## Ttc12 (Tetratricopeptide repeat protein 12), Mus musculus

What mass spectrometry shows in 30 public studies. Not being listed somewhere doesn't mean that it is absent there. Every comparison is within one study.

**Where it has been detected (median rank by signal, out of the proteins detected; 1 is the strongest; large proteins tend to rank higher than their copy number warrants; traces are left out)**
• round spermatids: rank 1000 of 6100 (2 studies, 820 to 1300)
• testis: rank 1400 of 5900 (5 studies, 1100 to 2200)
• RAW264.7 cells (Mus musculus with Streptococcus suis): rank 1600 of 2800 (1 study)
• B16-F10 cells: rank 2600 of 7400 (1 study)
• bEnd.3 cells: rank 2300 of 5600 (1 study)
• cortical astrocytes: rank 2700 of 6500 (1 study)
• epididymal white adipose tissue: rank 2500 of 4400 (1 study)
• NIH-3T3 cells: rank 3300 of 6800 (2 studies, 3200 to 3400)
• ML-1 cells: rank 3700 of 7100 (1 study)
• forebrain: rank 4000 of 7600 (1 study)
• CD8+ T cells: rank 3900 of 6700 (3 studies, 2500 to 5200)
• brain: rank 4800 of 9900 (1 study)
• mini-oocytes: rank 3800 of 6000 (1 study)
• brain endothelial cells: rank 4300 of 7200 (1 study)
• bone marrow-derived macrophages: rank 4300 of 6100 (1 study)
• anterior presomitic mesoderm: rank 5100 of 7500 (1 study)
• somites: rank 5100 of 7500 (1 study)
• fibroblasts: rank 5400 of 7900 (1 study)

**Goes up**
• primary B cells from mouse lymph nodes | activated vs naive | quantified only in Activated control (n=3)
• mouse embryonic stem cells (E14TG2a) differentiated towards epiblast-like cells | 72 h of epiblast-like cell induction vs untreated | 2-fold (n=4)
• sorted male germ cells from mouse testis | early pachytene vs zygotene spermatocytes | 45-fold (n=3)
• sorted male germ cells from mouse testis | early diplotene vs late pachytene spermatocytes | 1.9-fold (n=3)

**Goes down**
• cultured dorsal root ganglion explants of adult wild-type mice | oxaliplatin (50 uM, 48 h) vs vehicle | quantified only in Vehicle (n=4)
• allograft tumors of mouse melanoma cells grown in C57BL/6 mice | Ndufs4 knockout vs non-targeting control | 1.4-fold (n=4)
• testis of six-week-old male C57 mice | NHWD870 (4 mg/kg, 3 weeks) vs untreated | 1.3-fold (n=3)

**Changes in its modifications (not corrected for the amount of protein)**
• S67 phosphorylation (Q8BW49): Erk1-knockout, Erk2-null mouse embryonic stem cells expressing analogue-sensitive Erk2 Q103A and inducible cRAF-ErT2 | 4OHT induction of cRAF-ErT2 (2 h) vs non-induced, both with DMSO | 1.9-fold higher (n=3)